# Amuc_1974 – Pyruvate, phosphate dikinase in Akkermansia muciniphila

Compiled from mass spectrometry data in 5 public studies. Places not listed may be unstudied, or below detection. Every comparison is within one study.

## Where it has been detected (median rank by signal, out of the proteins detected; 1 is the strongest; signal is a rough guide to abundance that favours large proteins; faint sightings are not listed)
cultured cells: no. 44 of 710 (3 studies, 1 to 150)
feces (Mus musculus with Bacteroides caecimuris with Akkermansia muciniphila): no. 840 of 3900 (1 study)

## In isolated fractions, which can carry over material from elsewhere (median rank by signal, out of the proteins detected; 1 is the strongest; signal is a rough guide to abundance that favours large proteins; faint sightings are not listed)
cultured cells, EV-free supernatant: no. 8 of 1000 (1 study)
cultured cells, extracellular vesicles: no. 67 of 1200 (1 study)

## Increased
feces of gnotobiotic mice colonized with Bacteroides caecimuris; added Akkermansia muciniphila vs Bacteroides caecimuris alone, in control mice: quantified only in wild type, +Akkermansia (n=6)
feces of gnotobiotic mice colonized with Bacteroides caecimuris; added Akkermansia muciniphila vs Bacteroides caecimuris alone, in Hsp60-deleted mice: quantified only in Hsp60 deletion, +Akkermansia (n=6)

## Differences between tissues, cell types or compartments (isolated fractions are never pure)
secreted fractions of Akkermansia muciniphila culture medium; extracellular vesicles vs EV-free supernatant: 5.6x lower (n=3)